**TNFRSF12A – Tumor necrosis factor receptor superfamily member 12A in Homo sapiens**

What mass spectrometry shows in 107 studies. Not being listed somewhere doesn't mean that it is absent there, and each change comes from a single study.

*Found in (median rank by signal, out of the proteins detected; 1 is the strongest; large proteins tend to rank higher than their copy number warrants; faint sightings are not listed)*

- urine: no. 570 of 2100 (4 studies, 250 to 710)
- cerebrospinal fluid: no. 640 of 1300 (4 studies, 480 to 1100)
- amniotic fluid: no. 760 of 1800 (1 study)
- aqueous humor: no. 690 of 1300 (2 studies, 330 to 1000)
- AC16 cells (Homo sapiens with Severe acute respiratory syndrome coronavirus 2): no. 1800 of 4400 (1 study)
- MFM223 and MDA-MB-231 cells: no. 2400 of 6900 (1 study)
- foreskin fibroblasts: no. 2600 of 7200 (1 study)
- OVCAR-8 cells: no. 2500 of 6600 (1 study)
- U251 cells: no. 2100 of 3600 (1 study)
- HK-2 cells (Homo sapiens with Severe acute respiratory syndrome coronavirus 2): no. 2400 of 4300 (1 study)
- 1321N1 cells: no. 3900 of 11000 (1 study)
- AsPC-1 cells: no. 3100 of 6700 (1 study)
- RKO cells: no. 3200 of 7000 (1 study)
- dermal fibroblasts: no. 3500 of 7100 (2 studies, 1600 to 5400)
- RPTEC/TERT1 cells: no. 2700 of 4000 (1 study)
- PANC-1 cells: no. 3500 of 6800 (2 studies, 3000 to 4100)
- RCC4 cells: no. 3500 of 6300 (1 study)
- glioma stem cells: no. 3700 of 7000 (1 study)
- MDA-MB-231 cells: no. 3900 of 7500 (4 studies, 2200 to 6600)
- aortic endothelial cells: no. 4200 of 8600 (1 study)
- brain endothelial cells: no. 4200 of 8500 (1 study)
- blood outgrowth endothelial cells: no. 4300 of 8300 (1 study)
- kidney endothelial cells: no. 4500 of 8500 (1 study)
- liver endothelial cells: no. 4500 of 8400 (1 study)
- cardiac endothelial cells: no. 4600 of 8400 (1 study)
- mesenchymal stem cells: no. 4100 of 6800 (1 study)
- Huh7 cells: no. 5000 of 9800 (3 studies, 2800 to 5000)
- HT-29 cells: no. 4800 of 9100 (3 studies, 3800 to 6300)
- retinal pigment epithelium: no. 4300 of 7100 (1 study)
- mesangial cells: no. 4300 of 6800 (1 study)
- HT-1080 cells: no. 4300 of 6900 (2 studies, 2900 to 5700)
- luminal progenitor cells: no. 4000 of 5800 (1 study)
- HCT116 cells: no. 4800 of 8300 (3 studies, 4500 to 7000)
- Calu-3 cells: no. 4500 of 7400 (2 studies, 4000 to 5100)
- HUVEC: no. 4300 of 6500 (1 study)
- A549 cells: no. 5000 of 8700 (4 studies, 3000 to 5900)
- lung endothelial cells: no. 5100 of 8500 (1 study)
- N/TERT-1 keratinocytes: no. 4600 of 6900 (1 study)
- ARPE-19 cells: no. 5100 of 8300 (1 study)
- SW1990 cells: no. 4700 of 7000 (1 study)
- NCI-H1568 cells: no. 4800 of 7200 (1 study)
- 1BR3-hTERT cells: no. 4900 of 7400 (1 study)
- trophectoderm-like cells: no. 5900 of 8600 (1 study)
- kidney tubular epithelial cells: no. 6300 of 9200 (1 study)
- SK-MEL-28 cells: no. 7300 of 11000 (1 study)

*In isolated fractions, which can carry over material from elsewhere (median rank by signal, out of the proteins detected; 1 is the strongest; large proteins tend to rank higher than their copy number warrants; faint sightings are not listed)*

- colorectal cancer organoids, culture medium: no. 27 of 3700 (1 study)
- breast cancer cell lines, culture medium: no. 220 of 1500 (1 study)
- N/TERT keratinocytes, culture medium: no. 160 of 740 (1 study)
- HS-5 cells, culture medium: no. 260 of 1900 (1 study)
- H1975 cells, culture medium: no. 180 of 640 (1 study)
- HCC4011 cells, culture medium: no. 210 of 850 (1 study)
- HaCaT cells, culture medium: no. 290 of 1300 (1 study)
- pancreatic ductal adenocarcinoma cells, secretome: no. 520 of 3100 (1 study)
- PANC-1 cells, culture medium: no. 530 of 2800 (1 study)
- bone marrow mesenchymal stromal cells, culture medium: no. 450 of 1900 (1 study)
- iPSC-derived astrocytes, culture medium: no. 660 of 3100 (1 study)
- myoblasts, membranes: no. 740 of 3000 (1 study)
- MIA PaCa-2 cells, culture medium: no. 700 of 2600 (2 studies, 650 to 740)
- MDA-MB-231 cells, culture medium: no. 810 of 3000 (1 study)
- HBEC34-KT cells, culture medium: no. 1200 of 5000 (1 study)
- SW480 cells, culture medium: no. 1400 of 5100 (1 study)

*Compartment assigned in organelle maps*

- plasma membrane: HFFF2 cells, fibroblasts
- cytosol (UniProt gives membrane): A549 cells

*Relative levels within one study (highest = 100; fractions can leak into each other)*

- thyroid cancer cells 100, kidney cancer cell lines 63, central nervous system cancer cell lines 44, pleura cancer cell lines 40, down to haematopoietic and lymphoid cancer cell lines 6
- foreskin fibroblasts 100, embryoid bodies 23, induced pluripotent stem cells 16
- RKO cells 100, HT-29 cells 75, induced pluripotent stem cells 24
- SNU-387 cells 100, PH5CH hepatocytes 86, SNU-182 cells 86, HLE cells 85, down to Huh7 cells 17
- AsPC-1 cells 100, PANC-1 cells 89, SW1990 cells 30, HPAC cells 24, down to Panc 10.05 cells 3
- SNU-387 cells 100, SNU-182 cells 87, PH5CH cells 87, HLE cells 86, down to Huh7 cells 17
- NCI-H1975 cells culture medium 100, NCI-H1437 cells culture medium 16, NCI-H23 cells culture medium 15
- GIN31 cells membranes 100, GIN8 cells membranes 44
- fractions of MDA-MB-231 cells: motile vesicles 100, blebbisomes 80, small extracellular vesicles 36, large extracellular vesicles 36

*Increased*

- human A1847 ovarian cancer cells; dBET6-resistant vs parental: 1.6x (n=4)
- human A1847 ovarian cancer cells; thalidomide-degrader-resistant vs parental: 1.8x (n=4)
- human ASC/TERT1 adipose-derived mesenchymal stem cells carrying an empty vector; osteogenic induction for 14 days vs growth medium (day 0), mock control cells: 2x (n=3)
- cultured human cells (FamC set); Torin plus ATR inhibitor vs Torin alone: 1.8x (n=4)
- cultured human cells (FamB set); Torin plus ATR inhibitor vs Torin alone: 1.6x (n=4)
- embryoid bodies differentiated from human hi12 iPSCs vs human hi12 induced pluripotent stem cells; embryoid bodies vs iPSCs: 1.5x (n=3)
- human HCT116 colorectal cancer cells; BRG1 knockout after 8 months vs early time point: 1.6x (n=2)
- human HCT-116 colon cancer cells; CB039 (24 h) vs DMSO: 2.3x (n=4)
- human HCT116 cells with auxin-inducible degron-tagged UPF1; auxin-induced UPF1 depletion (6 h) vs DMSO: 2x (n=4)
- human HCT116 cells with auxin-inducible degron-tagged UPF1; auxin-induced UPF1 depletion (12 h) vs DMSO: 2.4x (n=3)
- human HCT116 cells with auxin-inducible degron-tagged UPF1; auxin-induced UPF1 depletion (15 h) vs DMSO: 2x (n=5)
- human HCT116 cells with auxin-inducible degron-tagged UPF1; auxin-induced UPF1 depletion (18 h) vs DMSO: 2.3x (n=5)
- human HCT116 cells with auxin-inducible degron-tagged UPF1; auxin-induced UPF1 depletion (24 h) vs DMSO: 3x (n=4)
- human HEK293T cells; MG132 vs DMSO in cysteine-free medium: quantified only in MG132 cys-free (n=4)
- human Hep3B hepatoma cells with endogenous PNPLA3 (HiBiT-tagged); PNPLA3-I148M vs wild-type PNPLA3: 1.3x (n=8)
- human HFFF-TERT fibroblasts; vaccinia virus 4 h vs 18 h mock: 1.7x (n=3)
- human HFFF-TERT fibroblasts; vaccinia virus 6 h vs 18 h mock: 1.7x (n=3)
- human HFFF-TERT fibroblasts; vaccinia virus 8 h vs 18 h mock: 1.8x (n=3)
- human HFFF-TERT fibroblasts; MG132 (from 2 h after infection) vs no MG132, in vaccinia virus infection at 12 h: 2x (n=3)
- human HFFF-TERT fibroblasts, cell-surface glycoprotein enrichment; vaccinia virus infection (18 h) vs mock: 2.3x (n=2)
- human HFFF-TERT telomerase-immortalised foreskin fibroblasts; MVA infection with cytosine arabinoside (18 h) vs mock-infected: 2.9x (n=2)
- human HMC3 microglial cells; narciclasine (24 h) vs DMSO: 2.1x (n=3)
- human Huh7 hepatoma cells; 10 mM FAC with copper vs untreated: 1.9x (n=4)
- lysosomes isolated by Lyso-IP from human K562 CRISPRi cells (total lysosomal extract); MYLIP knockdown vs non-targeting control: 2.1x (n=3)
- lysosomes isolated by Lyso-IP from human K562 CRISPRi cells (total lysosomal extract); ATP6V1E1 knockdown vs non-targeting control: 2.7x (n=3)
- human LX2 hepatic stellate cells; TGFb vs serum-free medium alone: 2.2x (n=3)
- conditioned medium of human LX-2 hepatic stellate cell line; TGF-β1 vs untreated: 1.8x (n=4)
- human MDA-MB-231 triple-negative breast cancer cells; radioresistant vs parental (radiosensitive): 2.1x (n=3)
- conditioned medium of immortalized Duchenne muscular dystrophy human myotubes; TGFb1 (20 ng/ml, 5 h) vs untreated, both with control siRNA: 3.4x (n=3)
- conditioned medium of immortalized Duchenne muscular dystrophy human myotubes; TGFb1 (20 ng/ml, 5 h) vs untreated, both with SETDB1 knockdown: 2.4x (n=3)
- culture supernatant of human N/TERT keratinocytes grown on fibronectin; HPV8-E7 wild type vs empty vector: 2.2x (n=6)
- human induced pluripotent stem cell-derived retinal pigment epithelium monolayers; 12 h after enzymatic dissociation vs undissociated monolayer: 2.2x (n=3)
- human induced pluripotent stem cell-derived retinal pigment epithelium monolayers; 48 h after enzymatic dissociation vs undissociated monolayer: 1.4x (n=3)
- in vitro differentiated human SGBS adipocytes; 10 µM TBBPA vs DMSO (8 days): 2.3x (n=4)
- in vitro differentiated human SGBS adipocytes; 10 µM TCBPA vs DMSO (8 days): 1.6x (n=4)
- human SKBR3 cells; 10-fold excess cysteine vs complete medium (24 h): 3.6x (n=3)
- human U251 glioblastoma cells under continuous temozolomide treatment; temozolomide for 13 days vs untreated: 1.7x (n=5)
- human U251 glioblastoma cells under continuous temozolomide treatment; temozolomide for 21 days vs untreated: 3x (n=5)
- urine of adult people; CKD stage 5 vs healthy controls: 5x (n=6)
- urine of adult people; CKD stage 5 vs CKD stage 1: 5.3x (n=9)

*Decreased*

- human 1BR3-hTERT immortalized fibroblasts; 6 Gy irradiation (48 h) vs untreated, in PBRM1 knockout cells: 1.6x (n=2)
- human A549 lung epithelial cells; A. baumannii outer membrane vesicles (100 μg/ml, 3 h) vs PBS: 2.8x (n=5)
- amniotic fluid supernatant from human fetal pregnancies; myelomeningocele vs healthy fetuses: 1.5x (n=18)
- cultured human brain endothelial cells; interferon gamma vs untreated: 2.3x (n=3)
- human Calu-3 cells; SARS-CoV-2 infection (24 h) vs mock: 4.7x (n=3)
- cultured human cells (FamC set); Torin vs DMSO: 1.8x (n=4)
- cultured human cells (FamB set); Torin vs DMSO: 1.5x (n=4)
- human DLD-1 colorectal cancer cells; WEHI-092 (10 µM, 6 h) vs DMSO: 1.8x (n=5)
- human DLD-1 colorectal adenocarcinoma cells; WEHI-092 (6 h) vs DMSO: 1.8x (n=5)
- patient-derived GNS166 glioma stem cells cultured as adherent neural stem cell cultures; 5 µM FRB44 vs untreated: 4.8x (n=4)
- patient-derived GNS166 glioma stem cells cultured as adherent neural stem cell cultures; 5 µM FRB56 vs untreated: 4.9x (n=4)
- proliferative early-passage human IMR90 lung fibroblasts; DMAG-17 (3 days) vs untreated: 5.9x (n=3)
- proliferative early-passage human IMR90 lung fibroblasts; serum starvation (0.01% FBS, 1 day) vs complete medium: 2.7x (n=3)
- human IMR90 lung fibroblasts; replicative senescence vs proliferative cells: 1.6x (n=4)
- human induced pluripotent stem cells 201B7 vs human dermal fibroblasts HDF1388 in culture; iPSC 201B7 vs parental dermal fibroblasts: 2.4x (n=3)
- small extracellular vesicles from the supernatant of human iPSC-derived astrocytes; JC polyomavirus infection (day 21) vs mock infection: 3.4x (n=4)
- human Ff-I01 iPSCs differentiated into hepatocyte-like cells in 2D culture; day 7 of differentiation vs day 0 iPSCs: 3.1x (n=3)
- human Ff-I01 iPSCs differentiated into hepatocyte-like cells in 2D culture; day 9 of differentiation vs day 0 iPSCs: 1.7x (n=3)
- human Ff-I01 iPSCs differentiated into hepatocyte-like cells in 2D culture; day 11 of differentiation vs day 0 iPSCs: 1.7x (n=3)
- human Ff-I01 iPSCs differentiated into hepatocyte-like cells in 2D culture; day 13 of differentiation vs day 0 iPSCs: 1.8x (n=3)
- human Ff-I01 iPSCs differentiated into hepatocyte-like cells in 2D culture; day 17 of differentiation vs day 0 iPSCs: 1.9x (n=2)
- immortalized human KM155C25 skeletal muscle satellite cells; differentiation day 1 (24 h) vs proliferating myoblasts (day -1): 2.7x (n=3)
- immortalized human KM155C25 skeletal muscle satellite cells; differentiation day 2 (48 h) vs proliferating myoblasts (day -1): 2.6x (n=3)
- immortalized human KM155C25 skeletal muscle satellite cells; differentiation day 3 (72 h) vs proliferating myoblasts (day -1): 1.8x (n=3)
- immortalized human KM155C25 skeletal muscle satellite cells; differentiation day 4 (96 h) vs proliferating myoblasts (day -1): 1.9x (n=3)
- human LX2 hepatic stellate cells; A-83-01 vs no inhibitor, both with TGFb: 3.1x (n=3)
- human LX2 hepatic stellate cells; 25% cell-free amniotic fluid vs none, both with TGFb: 2.6x (n=3)
- human MCF7 breast cancer cells; STARD7 shRNA knockdown vs control shRNA: 2x (n=3)
- human MDA-MB-231 breast cancer cells; CD44 siRNA knockdown vs control: 1.8x (n=3)
- serum-free culture medium of human MDA-MB-231 breast cancer cells; palbociclib (7 days) vs DMSO: 1.9x (n=3)
- human NCI-H1944 lung adenocarcinoma cells; IFN-γ (24 h) vs no IFN-γ, both with negative control siRNA: 1.3x (n=3)
- human NCI-H1944 lung adenocarcinoma cells; IFN-γ (48 h) vs no IFN-γ, both with negative control siRNA: 1.3x (n=3)
- human NCI-H1944 lung adenocarcinoma cells; IFN-γ (24 h) vs no IFN-γ, both with PTP4A1 siRNA: 1.5x (n=3)
- human NCI-H1944 lung adenocarcinoma cells; IFN-γ (48 h) vs no IFN-γ, both with PTP4A1 siRNA: 1.7x (n=3)
- human PANC-1 pancreatic cancer cells; RMC-7977 (24 h) vs DMSO: 2.2x (n=3)
- human PANC-1 pancreatic cancer cells; RMC-7977 (168 h) vs DMSO: 2.1x (n=3)
- conditioned medium of human pancreatic stellate cells; crenolanib vs PDGFB: quantified only in PDGFB (n=3)
- human PaTu-8902 pancreatic cancer cells; 500 nM brequinar (24 h) vs DMSO: 1.5x (n=3)
- human PaTu-8902 pancreatic cancer cells; 5 uM brequinar (24 h) vs DMSO: 2.4x (n=3)
- human PaTu-8902 pancreatic cancer cells; 500 nM brequinar (7 days) vs DMSO: 1.4x (n=3)
- human PaTu-8902 pancreatic cancer cells; 5 uM brequinar (7 days) vs DMSO: 1.7x (n=3)
- human PaTu-8988T pancreatic cancer cells; 5 uM brequinar (24 h) vs DMSO: 1.6x (n=3)
- human ReNcell neural stem cells differentiated into neurons; day 3 vs day 0 of neuronal induction, 2D culture: 8x (n=2)
- human ReNcell neural stem cells differentiated into neurons; day 8 vs day 0 of neuronal induction, 2D culture: 4.2x (n=2)
- human ReNcell neural stem cells differentiated into neurons; day 3 vs day 0 of neuronal induction, 3D culture: 3x (n=2)
- human ReNcell neural stem cells differentiated into neurons; day 8 vs day 0 of neuronal induction, 3D culture: 2.6x (n=2)
- human ReNcell neural stem cells differentiated into neurons; day 18 vs day 0 of neuronal induction, 3D culture: 2.7x (n=2)
- human RPE1 cells arrested in G1 with palbociclib; enlarged cells vs contact-inhibited cells, both in palbociclib for 6 days: 1.5x (n=3)
- in vitro differentiated human SGBS adipocytes; rosiglitazone vs DMSO (8 days): 1.7x (n=3)
- human SH-SY5Y neuroblastoma cells; differentiation for 10 days vs undifferentiated, wild type: 3.4x (n=3)
- human SW620 colorectal adenocarcinoma cells vs human SW480 colorectal adenocarcinoma cells; SW620 vs SW480 cells: 1.4x (n=3)

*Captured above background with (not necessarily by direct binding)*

- surface-biotinylated proteins from human U-87 MG glioblastoma cells; biotin-labelled surface pull-down vs no-biotin control: quantified only in U87 biotin (n=3)

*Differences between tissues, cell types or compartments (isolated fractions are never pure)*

- Homo sapiens; fibroblasts vs iPSCs: 6.4x higher (n=3)
- Homo sapiens; HepG2 cells vs PH5CH hepatocytes: quantified only in PH5CH (n=3)
- extracellular vesicles from human MDA-MB-231 breast cancer cells; MoVes vs small EVs: 2.9x higher (n=3)
- Homo sapiens; RKO cells vs iPSCs: 4.1x higher (n=3)